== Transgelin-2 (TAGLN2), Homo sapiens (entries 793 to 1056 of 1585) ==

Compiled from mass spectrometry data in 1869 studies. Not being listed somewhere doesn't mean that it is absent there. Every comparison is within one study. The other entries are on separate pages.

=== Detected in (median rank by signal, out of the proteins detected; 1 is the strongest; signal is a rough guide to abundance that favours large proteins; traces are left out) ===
- Huh7 cells (Homo sapiens with Severe acute respiratory syndrome coronavirus 2): rank 800 of 5900 (2 studies, 180 to 1400)
- iPSC-derived neural cells: rank 950 of 8300 (1 study)
- cardiac organoids: rank 760 of 5200 (2 studies, 690 to 830)
- SW480 and SW620 cells: rank 640 of 3700 (1 study)
- RD cells (Homo sapiens with Enterovirus A71): rank 550 of 2600 (1 study)
- A673 cells: rank 830 of 5900 (2 studies, 440 to 1200)
- heart: rank 610 of 3100 (4 studies, 170 to 1200)
- blood plasma: rank 250 of 520 (19 studies, middle half 210 to 340)
- RT-112 cells: rank 560 of 2600 (2 studies, 290 to 830)
- 92-1 cells: rank 600 of 2900 (1 study)
- OMM2.3 cells: rank 640 of 3300 (1 study)
- wound fluid: rank 310 of 750 (1 study)
- intracellular in epithelial cells (Pseudomonas aeruginosa with Homo sapiens): rank 720 of 4200 (1 study)
- 1411H cells: rank 510 of 2100 (1 study)
- skin dermal-epidermal junction: rank 340 of 920 (1 study)
- seminal vesicle: rank 480 of 1800 (1 study)
- UPMM3 cells: rank 640 of 3200 (1 study)
- gingival crevicular fluid: rank 340 of 880 (1 study)
- cerebral thrombus: rank 260 of 530 (1 study)
- oocytes: rank 510 of 1900 (1 study)
- muscle-tendon tissue: rank 640 of 3000 (1 study)
- cultured adipocytes: rank 910 of 6000 (1 study)
- dorsolateral prefrontal cortex: rank 630 of 2800 (1 study)
- HEK293T cells (Homo sapiens with Human immunodeficiency virus 2): rank 340 of 810 (1 study)
- retinal pigment epithelium: rank 1000 of 7100 (1 study)
- substantia nigra: rank 870 of 5200 (1 study)
- LNCaP AI cells: rank 990 of 6700 (1 study)
- perirhinal cortex: rank 860 of 4900 (1 study)
- KYSE-270 cells: rank 1100 of 8300 (1 study)
- SUIT-2.028 cells: rank 510 of 1700 (1 study)
- stem cell-derived cerebral organoids: rank 920 of 5600 (1 study)
- blood serum: rank 280 of 520 (7 studies, 160 to 340)
- soleus muscle: rank 850 of 4700 (2 studies, 510 to 1200)
- chorionic villi: rank 490 of 1500 (1 study)
- neural retina: rank 360 of 810 (1 study)
- UPMD2 cells: rank 710 of 3200 (1 study)
- type 1 skeletal muscle fibers: rank 550 of 1900 (1 study)
- saliva (microbial community with Homo sapiens): rank 450 of 1200 (2 studies, 280 to 620)
- right ventricle myocardium: rank 660 of 2600 (1 study)
- amniotic fluid cells: rank 540 of 1800 (3 studies, 62 to 820)
- HLE-B3 cells: rank 890 of 4600 (1 study)
- articular cartilage: rank 330 of 630 (3 studies, 190 to 470)
- induced hepatocytes: rank 1000 of 5900 (1 study)
- motor cortex: rank 740 of 3000 (1 study)
- upper respiratory tract swabs (Homo sapiens with Severe acute respiratory syndrome coronavirus 2): rank 470 of 1200 (1 study)
- CA1 region of hippocampus: rank 1000 of 5300 (1 study)
- cartilage: rank 340 of 620 (1 study)
- synovial fluid: rank 300 of 490 (1 study)
- RH36 cells: rank 890 of 4300 (1 study)
- cardiac microtissue: rank 800 of 3300 (1 study)
- brain organoids (Homo sapiens with Oropouche virus): rank 1000 of 5200 (1 study)
- iPSC-derived cardiac cells: rank 1200 of 6800 (1 study)
- amygdala: rank 590 of 1700 (1 study)
- cortical neurons: rank 670 of 2200 (1 study)
- kidney organoids: rank 910 of 3800 (2 studies, 640 to 1200)
- brainstem: rank 940 of 4000 (1 study)
- SK-N-BE(2)-C cells: rank 1000 of 4700 (1 study)
- H9 embryonic stem cells: rank 1000 of 4600 (1 study)
- vertebral bone marrow: rank 410 of 760 (1 study)
- embryonic stem cells: rank 1300 of 7100 (6 studies, 120 to 3700)
- frontal cortex: rank 890 of 3500 (6 studies, 640 to 2300)
- OV81.2 cells: rank 1300 of 7200 (1 study)
- SNU-475 cells: rank 490 of 1000 (1 study)
- vitreous humor: rank 370 of 560 (1 study)
- sweat: rank 470 of 920 (2 studies, 470 to 480)
- SU.86.86 cells: rank 1400 of 7900 (1 study)
- follicular fluid: rank 490 of 980 (1 study)
- Huh7 cells (Homo sapiens with MERS coronavirus): rank 1300 of 6900 (1 study)
- skeletal muscle: rank 720 of 2000 (14 studies, middle half 460 to 1000)
- white matter: rank 720 of 2000 (6 studies, 260 to 2100)
- iPSC-derived podocytes: rank 960 of 3400 (1 study)
- RKO cells: rank 1300 of 5900 (7 studies, 210 to 1900)
- N/TERT-1 keratinocytes: rank 1400 of 6900 (1 study)
- medial ganglionic eminence: rank 490 of 760 (1 study)
- lateral ganglionic eminence: rank 490 of 770 (1 study)
- entorhinal cortex: rank 1200 of 4800 (1 study)
- semen: rank 480 of 720 (1 study)
- inner annulus fibrosus: rank 550 of 970 (1 study)
- cortical organoids: rank 1300 of 4900 (4 studies, 440 to 1600)
- hippocampus: rank 1200 of 4100 (4 studies, 1000 to 1200)
- COR-L24 cells: rank 1700 of 8500 (1 study)
- type 2 skeletal muscle fibers: rank 800 of 1900 (1 study)
- hepatocytes: rank 1100 of 3500 (7 studies, 390 to 2000)
- left ventricle myocardium: rank 950 of 2700 (3 studies, 330 to 1200)
- 451Lu cells: rank 1200 of 4000 (1 study)
- fibroblasts (Homo sapiens with Human betaherpesvirus 5): rank 1600 of 6900 (1 study)
- cerebral cortex: rank 1400 of 5500 (4 studies, 840 to 1700)
- medulla oblongata: rank 1000 of 2900 (1 study)
- Mast97 cells: rank 1800 of 8700 (1 study)
- double-positive cells: rank 1500 of 5800 (1 study)
- spinal cord: rank 560 of 820 (1 study)
- bile: rank 890 of 2000 (2 studies, 750 to 1000)
- prefrontal cortex: rank 1400 of 5100 (2 studies, 800 to 2000)
- bone marrow plasma cells: rank 1300 of 3900 (1 study)
- HepAD38 cells: rank 1300 of 4400 (1 study)
- myocardium: rank 1100 of 2800 (1 study)
- pluripotent stem cell-derived neurons: rank 1300 of 4100 (1 study)
- VL-17A cells: rank 1600 of 6100 (1 study)
- aqueous humor: rank 830 of 1500 (2 studies, 720 to 940)
- intervertebral disc (Homo sapiens with Mycobacterium tuberculosis): rank 800 of 1400 (1 study)
- D283 Med cells: rank 2100 of 9600 (1 study)
- premotor cortex: rank 1300 of 3700 (1 study)
- intervertebral disc: rank 810 of 1400 (1 study)
- MAST109 cells: rank 2000 of 8700 (1 study)
- SCC13 cells: rank 1500 of 4400 (1 study)
- sperm: rank 1400 of 4000 (7 studies, 410 to 2700)
- skeletal muscle fibers: rank 1000 of 2000 (4 studies, 800 to 1200)
- neurons: rank 1700 of 5800 (1 study)
- middle temporal gyrus: rank 1300 of 3200 (1 study)
- urine: rank 1100 of 2200 (5 studies, 820 to 1400)
- cancer cell lines: rank 2000 of 6900 (2 studies, 85 to 3900)
- KM12L4a cells: rank 1800 of 5600 (1 study)
- dental plaque (microbial community with Homo sapiens): rank 1200 of 2500 (1 study)
- sensorimotor cortex: rank 1400 of 3200 (1 study)
- HD-MB03 cells: rank 1700 of 4300 (2 studies, 1000 to 2400)
- CHP-212 cells: rank 1200 of 1900 (1 study)
- cerebellum: rank 1600 of 3700 (5 studies, 740 to 2300)
- K029A cells: rank 2300 of 6600 (1 study)
- infected red blood cells (Plasmodium falciparum with Homo sapiens): rank 1300 of 1900 (1 study)
- HepG2 cells: rank 2400 of 6400 (18 studies, middle half 1100 to 3400)
- dentate gyrus: rank 2100 of 4900 (1 study)
- temporal cortex: rank 2100 of 4800 (2 studies)
- LGG275 astrocytoma cells: rank 2300 of 5300 (1 study)
- low-grade serous ovarian cancer cells: rank 1800 of 3400 (1 study)
- Purkinje cells: rank 1900 of 3400 (1 study)
- neural stem cell spheroids: rank 1700 of 2600 (1 study)
- A2780 cells: rank 2600 of 6100 (2 studies, 2200 to 2900)
- cortical plate: rank 1800 of 2600 (1 study)
- iPSC-derived neurons: rank 3100 of 6800 (6 studies, 1000 to 4800)
- mammary xenograft tumor (Homo sapiens with Mus musculus): rank 3500 of 8100 (1 study)
- iPSC-derived neuronal cells: rank 3400 of 7600 (1 study)
- temporal lobe: rank 2500 of 3800 (1 study)
- VCaP cells: rank 3400 of 6300 (2 studies, 2800 to 3900)
- telencephalic organoids: rank 3300 of 5900 (1 study)
- OV231 cells: rank 3800 of 7200 (1 study)

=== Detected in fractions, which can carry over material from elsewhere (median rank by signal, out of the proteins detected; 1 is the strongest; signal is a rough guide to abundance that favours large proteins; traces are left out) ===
- IMR-90 cells, soluble fraction: rank 15 of 7100 (1 study)
- stomach, ultrafiltrate below 10 kDa: rank 8 of 1700 (1 study)
- engineered vascular tissue, soluble extract: rank 35 of 8100 (1 study)
- fibroblasts, cytosol (Homo sapiens with Murine respirovirus): rank 47 of 5900 (1 study)
- HEK293F cells, cytoplasm: rank 48 of 5700 (1 study)
- foreskin fibroblasts, cytoplasm: rank 50 of 5900 (1 study)
- endothelial cells, soluble fraction: rank 15 of 530 (1 study)
- U937 cells, culture medium: rank 30 of 2100 (1 study)
- fibroblasts, cytosol: rank 55 of 6100 (1 study)
- platelets, secretome: rank 32 of 1900 (1 study)
- activated naive B cells, cytoplasm: rank 18 of 560 (1 study)
- LN-308 cells, culture medium: rank 25 of 1100 (1 study)
- MEG-01 cells, secretome: rank 38 of 2300 (1 study)
- lung, soluble fraction: rank 39 of 2300 (1 study)
- brain microvascular endothelial cells, culture medium: rank 41 of 1700 (1 study)
- HUVEC, culture medium: rank 57 of 3100 (1 study)
- lung cancer cell lines, culture medium: rank 68 of 4100 (1 study)
- HCC4006 cells, culture medium: rank 31 of 850 (1 study)
- WI-26 fibroblasts, culture medium: rank 50 of 2000 (1 study)
- H3255 cells, culture medium: rank 33 of 840 (1 study)
- pancreatic ductal adenocarcinoma cells, secretome: rank 64 of 3100 (1 study)
- MDA-MB-231 cells, cytosol: rank 76 of 4200 (1 study)
- umbilical vein endothelial cells, mitochondria (Homo sapiens with Acinetobacter baumannii): rank 61 of 2600 (1 study)
- MDA-MB-231 cells, exosomes: rank 28 of 530 (1 study)
- U2OS cells, mitochondria-enriched membranes: rank 82 of 3900 (1 study)
- aorta, whole extract: rank 47 of 1200 (1 study)
- NB-EBC1 cells, plasma membrane: rank 95 of 5000 (1 study)
- platelets, extracellular vesicles: rank 32 of 570 (2 studies, 27 to 38)
- fibroblasts, mitochondria-enriched membranes: rank 76 of 3100 (1 study)
- MIA PaCa-2 cells, soluble fraction: rank 64 of 2000 (1 study)
- U2OS cells, microtubule-enriched residue: rank 80 of 2800 (1 study)
- endothelial cell-pericyte junctions, cell-cell junctions: rank 38 of 630 (1 study)
- apoptotic bodies, extracellular vesicles: rank 72 of 2200 (1 study)
- HEK293 cells, cytosol: rank 71 of 2200 (2 studies, 42 to 100)
- prostate cancer cells, culture medium: rank 92 of 3600 (2 studies, 52 to 130)
- KG-1a cells, SMA-resistant membranes: rank 81 of 2700 (1 study)
- C91/PL cells, virions (Homo sapiens with Human T-lymphotropic virus 1): rank 73 of 2100 (1 study)
- HCC4011 cells, culture medium: rank 49 of 850 (1 study)
- LAPC-4 cells, extracellular vesicles: rank 130 of 5600 (1 study)
- K562 cells, lysosomal insoluble fraction: rank 110 of 3600 (1 study)
- HEK293T cells, lysosomes: rank 97 of 2700 (1 study)
- OE21 cells, culture medium: rank 65 of 1200 (1 study)
- HEK293 cells, soluble fraction: rank 130 of 4300 (1 study)
- SiHa cells, cytoplasm: rank 90 of 2200 (1 study)
- HEK293F cells, cytosol: rank 100 of 2900 (1 study)
- blood, depleted of abundant proteins: rank 64 of 1100 (1 study)
- U2OS cells, mitochondrial membranes: rank 120 of 3600 (1 study)
- iPSC-derived motor neurons, synaptosomes: rank 120 of 3300 (1 study)
- T-47D cells, extracellular vesicles: rank 53 of 690 (1 study)
- HBEC34-KT cells, culture medium: rank 79 of 1400 (1 study)
- HUVEC, extracellular vesicles (Homo sapiens with Zika virus): rank 56 of 660 (1 study)
- pancreatic cells, culture medium: rank 42 of 370 (1 study)
- brain microvascular endothelial cells, extracellular vesicles: rank 88 of 1500 (3 studies, 78 to 270)
- MIA PaCa-2 cells, culture medium: rank 120 of 2600 (2 studies, 99 to 130)
- PLB-985 cells, extracellular vesicles: rank 89 of 1500 (1 study)
- MOLM-14 cells, extracellular vesicles: rank 120 of 2800 (1 study)
- leukocyte- and platelet-rich fibrin, culture medium: rank 70 of 900 (1 study)
- BEAS-2B cells, cytoplasm: rank 150 of 3800 (1 study)
- circulating angiogenic cells, culture medium: rank 80 of 1100 (1 study)
- H1299 cells, extracellular vesicles: rank 61 of 640 (1 study)
- MCF7 cells, cytosol: rank 69 of 810 (1 study)
- HEK293 cells, culture medium: rank 130 of 2500 (1 study)
- H1975 cells, culture medium: rank 76 of 920 (2 studies, 41 to 110)
- U937-derived macrophages, culture medium: rank 34 of 180 (1 study)
- PLB-985 cells, extracellular vesicles (Homo sapiens with Aspergillus fumigatus): rank 100 of 1500 (1 study)
- mesenchymal stem cells, culture medium: rank 80 of 950 (1 study)
- stomach, ultrafiltrate fraction (<10 kDa): rank 53 of 410 (1 study)
- bronchoalveolar lavage fluid, depleted of abundant proteins: rank 110 of 1700 (1 study)
- pancreatic stellate cells, culture medium: rank 120 of 2100 (1 study)
- amniotic epithelial cells, culture medium: rank 79 of 890 (1 study)
- cancer-associated myofibroblasts, culture medium: rank 85 of 1000 (1 study)
- HNSCC cell lines, culture medium: rank 150 of 3000 (1 study)
- T98G cells, culture medium: rank 57 of 450 (1 study)
- U251 cells, culture medium: rank 39 of 200 (1 study)
- HL-60 cells, SMA-resistant membranes: rank 100 of 1400 (1 study)
- atherosclerotic plaque, culture medium: rank 62 of 470 (1 study)
- LS1034 cells, culture medium: rank 220 of 5700 (1 study)
- cancer-associated fibroblasts, culture medium: rank 180 of 4100 (1 study)
- K562 cells, lysosomes: rank 180 of 3700 (1 study)
- HS-5 cells, culture medium: rank 130 of 1900 (1 study)
- dental pulp stem cells, culture medium: rank 140 of 2300 (1 study)
- breast cancer bone metastatic cells, Dact1 condensates: rank 97 of 1100 (1 study)
- MRC-5 cells, membranes: rank 87 of 870 (1 study)
- umbilical cord mesenchymal stem cells, extracellular vesicles: rank 33 of 120 (1 study)
- adipose-derived mesenchymal stromal cells, culture medium: rank 180 of 3700 (2 studies, 120 to 240)
- induced pluripotent stem cells, culture medium: rank 120 of 1600 (1 study)
- BxPC-3 cells, culture medium: rank 150 of 2600 (1 study)
- NCI-H358 tumoroids, extracellular matrix extract: rank 150 of 2500 (1 study)
- ARPE-19 cells, early endosomes: rank 150 of 2600 (1 study)
- Capan-2 cells, culture medium: rank 72 of 560 (1 study)
- mesenchymal progenitors, culture medium: rank 42 of 190 (1 study)
- colorectal cancer cell lines, culture medium: rank 200 of 4100 (1 study)
- HIPEC cells, extracellular vesicles (Homo sapiens with Human betaherpesvirus 5): rank 150 of 2300 (1 study)
- MDA-MB-231 cells, culture medium: rank 140 of 2000 (3 studies, 56 to 140)
- NCI-H2081 cells, culture medium: rank 120 of 1400 (1 study)
- skin, cellular extract: rank 120 of 1500 (1 study)
- HepaRG cells, culture medium: rank 82 of 640 (1 study)
- breast cancer cell lines, culture medium: rank 120 of 1500 (1 study)
- THP-1 macrophages, culture medium: rank 110 of 1200 (3 studies, 47 to 280)
- H69AR cells, membranes: rank 96 of 830 (1 study)
- MCF10A cells, extracellular vesicles: rank 110 of 1000 (3 studies, 89 to 200)
- keratinocytes, culture medium: rank 140 of 1600 (1 study)
- H2228 cells, culture medium: rank 120 of 1300 (1 study)
- MIHA cells, extracellular vesicles: rank 140 of 1800 (1 study)
- RPE-1 cells, culture medium: rank 70 of 410 (1 study)
- naive pluripotent stem cells, chromatin: rank 260 of 5600 (1 study)
- fibroblasts, culture medium: rank 80 of 510 (2 studies, 80 to 81)
- LN-18 cells, culture medium: rank 81 of 510 (1 study)
- BJ fibroblasts, protein aggregates: rank 140 of 1500 (1 study)
- pancreatic cancer cell lines, culture medium: rank 200 of 2900 (2 studies, 170 to 230)
- HIPEC cells, extracellular vesicles: rank 180 of 2200 (1 study)
- trophectoderm stem cells, extracellular vesicles: rank 180 of 2300 (1 study)
- MDA-MB-231 cells, sheddome supernatant: rank 170 of 2100 (1 study)
- monocyte-derived macrophages, culture medium: rank 120 of 930 (1 study)
- neutrophils, cytosol: rank 120 of 980 (2 studies, 88 to 150)
- HCA2 fibroblasts, cytosol: rank 67 of 300 (1 study)
- Caco-2 cells, culture medium: rank 170 of 2000 (1 study)
- virions (Human betaherpesvirus 5 with Homo sapiens): rank 190 of 2300 (2 studies, 140 to 240)
- amniotic mesenchymal stem cells, culture medium: rank 120 of 970 (1 study)
- aorta, anion exchange late peak: rank 140 of 1200 (1 study)
- JEG-3 cells, extracellular vesicles (Homo sapiens with Zika virus): rank 160 of 1600 (1 study)
- A549 cells, early endosomes (Homo sapiens with Influenza A virus): rank 360 of 7400 (1 study)
- ARPE-19 cells, extracellular vesicles: rank 170 of 1700 (1 study)
- vascular smooth muscle cells, extracellular vesicles: rank 260 of 3900 (1 study)
- THP-1 cells, culture medium: rank 190 of 2000 (1 study)
- HEK293T cells, culture medium: rank 170 of 1600 (1 study)
- CD4+ T cells, extracellular vesicles: rank 140 of 1000 (1 study)
- T cells, extracellular vesicles: rank 100 of 560 (1 study)
- A3.01 cells, extracellular vesicles: rank 120 of 770 (1 study)